## ZNF107, Zinc finger protein 107, Homo sapiens

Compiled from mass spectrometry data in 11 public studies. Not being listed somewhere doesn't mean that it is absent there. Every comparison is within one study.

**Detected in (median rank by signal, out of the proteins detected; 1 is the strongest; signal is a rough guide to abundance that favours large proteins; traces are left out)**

- Ramos cells — rank 2100 of 6800 (1 study)
- germinal vesicle oocytes — rank 3200 of 6000 (1 study)
- OCI-Ly1 cells — rank 4200 of 7900 (1 study)
- T-ALL cells — rank 4100 of 7500 (1 study)
- NALM-6 cells — rank 4700 of 8100 (1 study)
- HEK293 cells — rank 7400 of 11000 (1 study)

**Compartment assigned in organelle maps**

- nucleus — NCI-H1975 cells

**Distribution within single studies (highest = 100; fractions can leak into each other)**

- Kasumi-9 cells 100, ALL-SIL cells 73, TANOUE cells 69, COG-LL-319h cells 68, down to TALL-104 cells 25

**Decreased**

- gefitinib-resistant HCC827/GR vs parental HCC827 [human HCC827 lung adenocarcinoma cells]: quantified only in HCC827 parental (n=3)
- compound T (48 h) vs DMSO [human LNCaP cells]: quantified only in LNCaP DMSO (n=3)

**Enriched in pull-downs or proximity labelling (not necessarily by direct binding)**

- H3K9me3-targeted ProtA-Turbo vs IgG-targeted control [streptavidin pull-downs after antibody-targeted ProtA-Turbo biotinylation in human U937 cells]: quantified only in H3K9me3 targeted (n=3)